**Metabolite changes in human NCI/ADR-RES cells after MCJ-mimetic MITOx30 treatment (negative-ion mode)**

MITOx30 is a synthetic mimetic of the N-terminal region of MCJ (DnaJC15), an endogenous brake on mitochondrial respiratory complex I. It is intended to lower mitochondrial ATP supply to ABC transporters in drug-resistant cancer cells. Doxorubicin-resistant NCI/ADR-RES ovarian cancer cells were treated with 25 µM MITOx30 or vehicle for 12 h.

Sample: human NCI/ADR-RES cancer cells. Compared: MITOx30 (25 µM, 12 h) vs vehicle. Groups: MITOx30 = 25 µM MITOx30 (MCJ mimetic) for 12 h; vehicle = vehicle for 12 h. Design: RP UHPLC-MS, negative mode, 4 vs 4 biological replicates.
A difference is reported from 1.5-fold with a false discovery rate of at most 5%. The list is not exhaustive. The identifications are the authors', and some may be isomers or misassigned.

Of 56 compounds tested, 7 were higher and 4 lower in “MITOx30” than in “vehicle”.

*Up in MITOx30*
  UMP; 7.4-fold
  gamma-Glutamylcysteine; 3.8-fold
  ADP; 3.7-fold
  CMP; 3.1-fold
  N-Acetylneuraminic acid; 2.7-fold
  Cytidine; 2-fold
  Pyrophosphate; 2-fold

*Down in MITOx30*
  Phosphocreatine; 4.2-fold
  CTP; 1.9-fold
  Phosphoenolpyruvic acid; 1.8-fold
  Guanosine; 1.7-fold

Nucleotides shift toward lower-energy forms: UMP, CMP and ADP rise while CTP and phosphocreatine fall, consistent with a reduced supply of high-energy phosphate. The vehicle replicates vary more among themselves than the treated ones, so smaller changes should be read with care.